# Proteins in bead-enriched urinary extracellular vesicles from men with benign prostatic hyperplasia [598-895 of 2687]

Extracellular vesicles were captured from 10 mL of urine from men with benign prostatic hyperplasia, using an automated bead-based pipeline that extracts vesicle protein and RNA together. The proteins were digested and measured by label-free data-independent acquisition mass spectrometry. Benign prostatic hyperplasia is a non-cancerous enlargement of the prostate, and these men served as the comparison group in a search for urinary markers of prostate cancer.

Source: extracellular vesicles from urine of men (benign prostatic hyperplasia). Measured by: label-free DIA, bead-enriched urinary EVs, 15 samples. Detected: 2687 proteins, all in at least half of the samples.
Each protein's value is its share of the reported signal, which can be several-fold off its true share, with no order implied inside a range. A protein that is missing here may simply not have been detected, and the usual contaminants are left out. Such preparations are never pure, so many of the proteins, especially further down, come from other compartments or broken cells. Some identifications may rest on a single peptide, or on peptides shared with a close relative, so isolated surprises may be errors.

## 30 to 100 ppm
* ABCB1 [P08183] | annotated in: cell membrane and apical cell membrane
* ACE2 [Q9BYF1] | annotated in: secreted and cell membrane
* ACO1 [P21399] | annotated in: cytoplasm and cytosol
* ACTN1 [P12814] | annotated in: cytoplasm and cytoskeleton
* ACTR2 [P61160] | annotated in: cytoplasm and cytoskeleton
* ACTR3 [P61158] | annotated in: cytoplasm and cytoskeleton
* ADAMTSL2 [Q86TH1] | annotated in: secreted
* ADGRF5 [Q8IZF2] | annotated in: cell membrane
* ADGRL1 [O94910] | annotated in: cell membrane and cell projection
* AFM [P43652] | annotated in: secreted
* AKR7A2 [O43488] | annotated in: mitochondrion and Golgi
* AKR7L [Q8NHP1]
* ANXA1 [P04083] | annotated in: nucleus and cytoplasm
* ANXA3 [P12429]
* ANXA4 [P09525] | annotated in: zymogen granule membrane
* ANXA5 [P08758]
* ANXA6 [P08133] | annotated in: cytoplasm and melanosome
* ANXA7 [P20073]
* APEH [P13798] | annotated in: cytoplasm
* APOB [P04114] | annotated in: cytoplasm and secreted
* APOM [O95445] | annotated in: secreted
* ARHGDIA [P52565] | annotated in: cytoplasm
* ARPC3 [O15145] | annotated in: cytoplasm and cytoskeleton
* ARSF [P54793] | annotated in: secreted
* ART3 [Q13508] | annotated in: cell membrane
* ASPSCR1 [Q9BZE9] | annotated in: endomembrane system and endoplasmic reticulum
* ATOX1 [O00244]
* ATP5F1A [P25705] | annotated in: mitochondrion and cell membrane
* ATP6AP1 [Q15904] | annotated in: endoplasmic reticulum and cytoplasmic vesicle
* ATP6V0D1 [P61421] | annotated in: membrane and lysosome
* ATP6V1A [P38606] | annotated in: cytoplasm and cytosol
* ATP6V1B1 [P15313] | annotated in: apical cell membrane and basolateral cell membrane
* ATP6V1B2 [P21281] | annotated in: apical cell membrane and melanosome
* B3GNT2 [Q9NY97] | annotated in: Golgi
* BANF1 [O75531] | annotated in: nucleus and chromosome
* BBOX1 [O75936] | annotated in: cytoplasm
* BLVRB [P30043] | annotated in: cytoplasm
* BPIFB1 [Q8TDL5] | annotated in: secreted
* BSG [P35613] | annotated in: melanosome and cell membrane
* BST1 [Q10588] | annotated in: cell membrane
* C11orf54 [Q9H0W9] | annotated in: nucleus and cytoplasm
* C1QC [P02747] | annotated in: secreted and cell surface
* C1R [P00736] | annotated in: secreted and cell surface
* C2 [P06681] | annotated in: secreted and cell surface
* C4BPA [P04003] | annotated in: secreted
* C5 [P01031] | annotated in: secreted and target cell membrane
* C6 [P13671] | annotated in: secreted and target cell membrane
* C6orf120 [Q7Z4R8] | annotated in: secreted
* C7 [P10643] | annotated in: secreted and target cell membrane
* C8A [P07357] | annotated in: secreted and target cell membrane
* CACNA2D1 [P54289] | annotated in: membrane and cell membrane
* CADM3 [Q8N126] | annotated in: cell membrane and cell junction
* CALM1/CALM2/CALM3 [P0DP23] | annotated in: cytoplasm and cytoskeleton
* CANT1 [Q8WVQ1] | annotated in: endoplasmic reticulum and Golgi
* CAPNS1 [P04632] | annotated in: cytoplasm and cell membrane
* CAT [P04040] | annotated in: peroxisome
* CCN5 [O76076] | annotated in: secreted
* CD47 [Q08722] | annotated in: cell membrane
* CD58 [P19256] | annotated in: cell membrane
* CD5L [O43866] | annotated in: secreted and cytoplasm
* CD84 [Q9UIB8] | annotated in: cell membrane
* CDH5 [P33151] | annotated in: cell junction and adherens junction
* CDH6 [P55285] | annotated in: cell membrane
* CDH8 [P55286] | annotated in: cell membrane
* CDHR2 [Q9BYE9] | annotated in: apical cell membrane and cell projection
* CFHR2 [P36980] | annotated in: secreted
* CHI3L1 [P36222] | annotated in: secreted and extracellular space
* CHMP2A [O43633] | annotated in: late endosome membrane and nucleus
* CHMP4B [Q9H444] | annotated in: cytoplasm and cytosol
* CILP [O75339] | annotated in: secreted and extracellular space
* CILP2 [Q8IUL8] | annotated in: secreted and extracellular space
* CMPK1 [P30085] | annotated in: nucleus and cytoplasm
* COL1A2 [P08123] | annotated in: secreted and extracellular space
* COL5A2 [P05997] | annotated in: secreted and extracellular space
* COL6A2 [P12110] | annotated in: secreted and extracellular space
* COMP [P49747] | annotated in: secreted and extracellular space
* CPNE3 [O75131] | annotated in: nucleus and cytoplasm
* CR1 [P17927] | annotated in: membrane
* CRISP3 [P54108] | annotated in: secreted
* CRYM [Q14894] | annotated in: cytoplasm
* CRYZ [Q08257] | annotated in: cytoplasm
* CSF1 [P09603] | annotated in: cell membrane and secreted
* CSTB [P04080] | annotated in: cytoplasm and nucleus
* CTSO [P43234] | annotated in: lysosome
* CTSS [P25774] | annotated in: lysosome and secreted
* CUTA [O60888]
* CZIB [Q9NWV4]
* DCXR [Q7Z4W1] | annotated in: membrane
* DDC [P20711]
* DLK2 [Q6UY11] | annotated in: membrane
* DPYS [Q14117]
* DSC2 [Q02487] | annotated in: cell membrane and cell junction
* ECM1 [Q16610] | annotated in: secreted and extracellular space
* EEF1A1 [P68104] | annotated in: cytoplasm and nucleus
* EEF2 [P13639] | annotated in: cytoplasm and nucleus
* EHD1 [Q9H4M9] | annotated in: recycling endosome membrane and early endosome membrane
* EHD3 [Q9NZN3] | annotated in: recycling endosome membrane and cell membrane
* EHD4 [Q9H223] | annotated in: early endosome membrane and recycling endosome membrane
* EIF5A [P63241] | annotated in: cytoplasm and nucleus
* ELANE [P08246] | annotated in: cytoplasmic vesicle and phagosome
* ELFN1 [P0C7U0] | annotated in: membrane and cell projection
* ENG [P17813] | annotated in: cell membrane
* ENOPH1 [Q9UHY7] | annotated in: cytoplasm and nucleus
* ENPP2 [Q13822] | annotated in: secreted
* EPHA7 [Q15375] | annotated in: cell membrane
* EPHX2 [P34913] | annotated in: cytoplasm and peroxisome
* EPS8L2 [Q9H6S3] | annotated in: cytoplasm and cell projection
* ESD [P10768] | annotated in: cytoplasm and cytoplasmic vesicle
* EZR [P15311] | annotated in: apical cell membrane and cell projection
* F9 [P00740] | annotated in: secreted
* FAM3B [P58499] | annotated in: secreted
* FAT4 [Q6V0I7] | annotated in: membrane
* FBN1 [P35555] | annotated in: secreted and extracellular space
* FCGR3B [O75015] | annotated in: cell membrane and secreted
* FOLR2 [P14207] | annotated in: cell membrane and secreted
* FREM2 [Q5SZK8] | annotated in: cell membrane
* FSTL3 [O95633] | annotated in: secreted and nucleus
* FTH1 [P02794] | annotated in: cytoplasm and lysosome
* FTL [P02792] | annotated in: cytoplasmic vesicle and autophagosome
* FUCA1 [P04066] | annotated in: lysosome
* GALM [Q96C23] | annotated in: cytoplasm
* GAS1 [P54826] | annotated in: cell membrane
* GBA1 [P04062] | annotated in: lysosome
* GCHFR [P30047] | annotated in: nucleus and cytoplasm
* GDA [Q9Y2T3]
* GGACT [Q9BVM4]
* GINM1 [Q9NU53] | annotated in: membrane
* GLO1 [Q04760]
* GLOD4 [Q9HC38] | annotated in: mitochondrion
* GNB1 [P62873]
* GNG12 [Q9UBI6] | annotated in: cell membrane
* GNPDA1 [P46926] | annotated in: cytoplasm
* GNPTG [Q9UJJ9] | annotated in: secreted and Golgi
* GP5 [P40197] | annotated in: membrane
* GPI [P06744] | annotated in: cytoplasm and secreted
* GPLD1 [P80108] | annotated in: secreted
* GPNMB [Q14956] | annotated in: cell membrane and melanosome membrane
* GPRC5A [Q8NFJ5] | annotated in: cell membrane and cytoplasmic vesicle membrane
* H3C1/H3-3A/H3-4/… [P68431] | annotated in: nucleus and chromosome
* HEXA [P06865] | annotated in: lysosome
* HJV [Q6ZVN8] | annotated in: cell membrane
* HSP90AA1 [P07900] | annotated in: nucleus and cytoplasm
* HSP90B1 [P14625] | annotated in: endoplasmic reticulum and sarcoplasmic reticulum lumen
* HSPA5 [P11021] | annotated in: endoplasmic reticulum and melanosome
* ICAM1 [P05362] | annotated in: membrane
* ICOSLG [O75144] | annotated in: cell membrane
* IGF2 [P01344] | annotated in: secreted
* IGF2R [P11717] | annotated in: Golgi and endosome membrane
* IGFBP5 [P24593] | annotated in: secreted and cytoplasm
* IGHV3-13 [P01766] | annotated in: secreted and cell membrane
* IGHV3-15 [A0A0B4J1V0] | annotated in: secreted and cell membrane
* IGHV3-38 [A0A0C4DH36] | annotated in: secreted and cell membrane
* IGHV3-72 [A0A0B4J1Y9] | annotated in: secreted and cell membrane
* IGKV1-17 [P01599] | annotated in: secreted and cell membrane
* IGKV1D-13/IGKV1-13 [A0A0B4J2D9] | annotated in: secreted and cell membrane
* IGKV1D-16 [P01601] | annotated in: secreted and cell membrane
* IGKV1D-8 [A0A087WSZ0] | annotated in: secreted and cell membrane
* IGKV2-29 [A2NJV5] | annotated in: secreted and cell membrane
* IGKV6-21 [A0A0C4DH24] | annotated in: secreted and cell membrane
* IGKV6D-21 [A0A0A0MT36] | annotated in: secreted and cell membrane
* IGLV5-39 [A0A0G2JS06] | annotated in: secreted and cell membrane
* IGLV7-46 [A0A075B6I9] | annotated in: secreted and cell membrane
* IGSF8 [Q969P0] | annotated in: cell membrane
* IL18BP [O95998] | annotated in: secreted
* IL1R2 [P27930] | annotated in: secreted and cell membrane
* IL6ST [P40189] | annotated in: cell membrane and secreted
* ISOC1 [Q96CN7]
* ITFG1 [Q8TB96] | annotated in: secreted and membrane
* ITM2B [Q9Y287] | annotated in: Golgi and cell membrane
* JAM3 [Q9BX67] | annotated in: cell membrane and cell junction
* KL [Q9UEF7] | annotated in: cell membrane and apical cell membrane
* LAMA3 [Q16787] | annotated in: secreted and extracellular space
* LAMA5 [O15230] | annotated in: secreted and extracellular space
* LAMB2 [P55268] | annotated in: secreted and extracellular space
* LAMC1 [P11047] | annotated in: secreted and extracellular space
* LAP3 [P28838] | annotated in: cytoplasm
* LASP1 [Q14847] | annotated in: cytoplasm and cell cortex
* LGMN [Q99538] | annotated in: lysosome
* LHB [P01229] | annotated in: secreted
* LIPA [P38571] | annotated in: lysosome
* LRRN4 [Q8WUT4] | annotated in: membrane
* LSR [Q86X29] | annotated in: cell membrane and cell junction
* LTA4H [P09960] | annotated in: cytoplasm
* LTBP2 [Q14767] | annotated in: secreted and extracellular space
* LTBP4 [Q8N2S1] | annotated in: secreted and extracellular space
* LYPLA1 [O75608] | annotated in: cytoplasm and cell membrane
* MAN2A1 [Q16706] | annotated in: Golgi
* MAN2B2 [Q9Y2E5] | annotated in: secreted
* MARCKS [P29966] | annotated in: cell membrane and cytoplasm
* MIEN1 [Q9BRT3] | annotated in: cytoplasm and cytosol
* MINPP1 [Q9UNW1] | annotated in: endoplasmic reticulum and secreted
* MMP11 [P24347] | annotated in: secreted and extracellular space
* MSMB [P08118] | annotated in: secreted
* MUC20 [Q8N307] | annotated in: secreted and apical cell membrane
* MVP [Q14764] | annotated in: cytoplasm and nucleus
* MYL6 [P60660]
* NAPRT [Q6XQN6] | annotated in: cytoplasm and cytosol
* NCAM1 [P13591] | annotated in: cell membrane and secreted
* NEO1 [Q92859] | annotated in: cell membrane
* NFKB1 [P19838] | annotated in: cytoplasm and nucleus
* NPEPPS [P55786] | annotated in: cytoplasm and cytosol
* NPR3 [P17342] | annotated in: cell membrane
* NRP1 [O14786] | annotated in: secreted and mitochondrion
* NT5C [Q8TCD5] | annotated in: cytoplasm
* NUDT1 [P36639] | annotated in: cytoplasm and cytosol
* OGFOD3 [Q6PK18] | annotated in: membrane
* OGN [P20774] | annotated in: secreted and extracellular space
* OMD [Q99983] | annotated in: secreted and extracellular space
* OPCML [Q14982] | annotated in: cell membrane
* PBLD [P30039]
* PCBD1 [P61457] | annotated in: cytoplasm and nucleus
* PCBP1 [Q15365] | annotated in: nucleus and cytoplasm
* PCMT1 [P22061] | annotated in: cytoplasm and cytosol
* PCOLCE [Q15113] | annotated in: secreted
* PCYOX1 [Q9UHG3] | annotated in: lysosome
* PDIA3 [P30101] | annotated in: endoplasmic reticulum and melanosome
* PDXK [O00764] | annotated in: cytoplasm and cytosol
* PEF1 [Q9UBV8] | annotated in: cytoplasm and endoplasmic reticulum
* PEPD [P12955]
* PGD [P52209] | annotated in: cytoplasm
* PGM1 [P36871] | annotated in: cytoplasm
* PHGDH [O43175]
* PIK3CD [O00329] | annotated in: cytoplasm
* PKLR [P30613]
* PLSCR1 [O15162] | annotated in: cell membrane and nucleus
* PPFIA3 [O75145] | annotated in: cytoplasm and cytoplasmic vesicle
* PPT1 [P50897] | annotated in: lysosome and secreted
* PPT2 [Q9UMR5] | annotated in: lysosome
* PRNP [P04156] | annotated in: cell membrane and Golgi
* PROS1 [P07225] | annotated in: secreted
* PSMA1 [P25786] | annotated in: cytoplasm and nucleus
* PTER [Q96BW5] | annotated in: cytoplasm and cytosol
* PTK7 [Q13308] | annotated in: membrane and cell junction
* PTPRJ [Q12913] | annotated in: cell membrane and cell projection
* PTPRM [P28827] | annotated in: cell membrane
* RAB5C [P51148] | annotated in: cell membrane and early endosome membrane
* RAP1A [P62834] | annotated in: cell membrane and cytoplasm
* RARRES1 [P49788] | annotated in: membrane and secreted
* RBP5 [P82980] | annotated in: cytoplasm
* RECK [O95980] | annotated in: cell membrane
* RHOC [P08134] | annotated in: cell membrane and cleavage furrow
* RIDA [P52758] | annotated in: cytoplasm and nucleus
* RNH1 [P13489] | annotated in: cytoplasm and nucleus
* ROR1 [Q01973] | annotated in: membrane and cell projection
* S100A12 [P80511] | annotated in: secreted and cytoplasm
* S100A4 [P26447] | annotated in: secreted and nucleus
* SAA4 [P35542] | annotated in: secreted
* SAMM50 [Q9Y512] | annotated in: mitochondrion and cytoplasm
* SCARB2 [Q14108] | annotated in: lysosome
* SCNN1G [P51170] | annotated in: apical cell membrane
* SDF4 [Q9BRK5] | annotated in: Golgi and cytoplasm
* SEMA5A [Q13591] | annotated in: membrane
* SERPINB1 [P30740] | annotated in: secreted and cytoplasm
* SERPINB6 [P35237] | annotated in: cytoplasm
* SERPIND1 [P05546]
* SHBG [P04278] | annotated in: secreted
* SIRPB1 [O00241] | annotated in: cell membrane
* SLC12A1 [Q13621] | annotated in: apical cell membrane
* SLC36A2 [Q495M3] | annotated in: cell membrane and endoplasmic reticulum
* SLC38A10 [Q9HBR0] | annotated in: membrane
* SLIT1 [O75093] | annotated in: secreted
* SORD [Q00796] | annotated in: mitochondrion and cell projection
* SORL1 [Q92673] | annotated in: Golgi and endosome membrane
* STC1 [P52823] | annotated in: secreted
* STX7 [O15400] | annotated in: early endosome membrane
* SYPL1 [Q16563] | annotated in: cytoplasmic vesicle membrane and melanosome
* TAC3 [Q9UHF0] | annotated in: secreted
* TALDO1 [P37837] | annotated in: nucleus and cytoplasm
* TK2 [O00142] | annotated in: mitochondrion
* TKFC [Q3LXA3]
* TKT [P29401]
* TM7SF3 [Q9NS93] | annotated in: cell membrane
* TNFAIP6 [P98066] | annotated in: secreted
* TOLLIP [Q9H0E2] | annotated in: cytoplasm and endosome
* TOR1AIP2 [Q8NFQ8] | annotated in: endoplasmic reticulum and nucleus
* TPT1 [P13693] | annotated in: cytoplasm
* TRHDE [Q9UKU6] | annotated in: membrane
* TSG101 [Q99816] | annotated in: cytoplasm and early endosome membrane
* TSPAN3 [O60637] | annotated in: membrane
* TSPAN8 [P19075] | annotated in: cell membrane
* TUBA1B [P68363] | annotated in: cytoplasm and cytoskeleton
* TXNDC17 [Q9BRA2] | annotated in: cytoplasm
* UBA1 [P22314] | annotated in: cytoplasm and mitochondrion
* UBE2N [P61088] | annotated in: nucleus and cytoplasm
* UCHL1 [P09936] | annotated in: cytoplasm and endoplasmic reticulum
* UPK1A [O00322] | annotated in: membrane
* VAT1 [Q99536] | annotated in: cytoplasm and mitochondrion
* VCP [P55072] | annotated in: cytoplasm and cytosol
* VIM [P08670] | annotated in: cytoplasm and cytoskeleton
* VPS28 [Q9UK41] | annotated in: cell membrane and late endosome membrane
* VPS4A [Q9UN37] | annotated in: late endosome membrane and midbody
* VSIG4 [Q9Y279] | annotated in: membrane
* VTA1 [Q9NP79] | annotated in: cytoplasm and endosome membrane
* WDR1 [O75083] | annotated in: cytoplasm and cytoskeleton
* WFDC1 [Q9HC57] | annotated in: secreted
* XPNPEP2 [O43895] | annotated in: cell membrane
* YWHAE [P62258] | annotated in: nucleus and cytoplasm
* YWHAG [P61981] | annotated in: cytoplasm and cytosol